Title: INVB Probable alkaline/neutral invertase B, Arabidopsis thaliana

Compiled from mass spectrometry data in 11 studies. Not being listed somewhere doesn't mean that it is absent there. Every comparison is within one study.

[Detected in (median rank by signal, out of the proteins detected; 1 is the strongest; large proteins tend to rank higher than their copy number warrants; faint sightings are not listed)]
- mature pollen	#330 of 3700 (1 study)
- seedling	#3100 of 6200 (2 studies, 1800 to 4300)
- root	#3700 of 7100 (4 studies, 2400 to 4400)
- seed	#4700 of 7800 (1 study)

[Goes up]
- nitrogen starvation vs control with nitrogen, in Arabidopsis thaliana Col-0 plants: 2.4× (n=4)
- nitrogen starvation vs control with nitrogen, in atg5 knockout, in Arabidopsis thaliana plants: 2.7× (n=4)
- nitrogen starvation vs control with nitrogen, in atg7 knockout, in Arabidopsis thaliana plants: 2.4× (n=4)
- nitrogen starvation vs control with nitrogen, in atg8 nine-gene mutant, in Arabidopsis thaliana plants: 2.2× (n=4)

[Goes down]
- 72 h white light vs 0 h (etiolated), in whole seedlings of Arabidopsis thaliana Col-0 grown 3 days in the dark: 4.2× (n=3)
- 96 h white light vs 0 h (etiolated), in whole seedlings of Arabidopsis thaliana Col-0 grown 3 days in the dark: 5.5× (n=3)
- carbon starvation vs control with carbon, in Arabidopsis thaliana Col-0 plants: 1.6× (n=4)
- carbon starvation vs control with carbon, in atg8 nine-gene mutant, in Arabidopsis thaliana plants: 1.6× (n=4)

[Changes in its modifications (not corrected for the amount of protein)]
- S50 phosphorylation (Q9SW48): phosphate vs phosphate-starved, in Arabidopsis thaliana suspension cell cultures: 5.6× higher (n=4)
- S50 phosphorylation (Q9SW48): phosphite vs phosphate-starved, in Arabidopsis thaliana suspension cell cultures: 3.1× higher (n=3)
- S55 phosphorylation (Q9SW48): phosphate vs phosphate-starved, in Arabidopsis thaliana suspension cell cultures: 5.9× higher (n=4)
- S55 phosphorylation (Q9SW48): phosphite vs phosphate-starved, in Arabidopsis thaliana suspension cell cultures: 4× higher (n=3)
- S62 phosphorylation (Q9SW48): phosphate vs phosphate-starved, in Arabidopsis thaliana suspension cell cultures: 2.4× higher (n=4)
- S62 phosphorylation (Q9SW48): phosphite vs phosphate-starved, in Arabidopsis thaliana suspension cell cultures: 2.9× higher (n=3)
- T60 phosphorylation (Q9SW48): phosphate vs phosphate-starved, in Arabidopsis thaliana suspension cell cultures: 5.9× higher (n=4)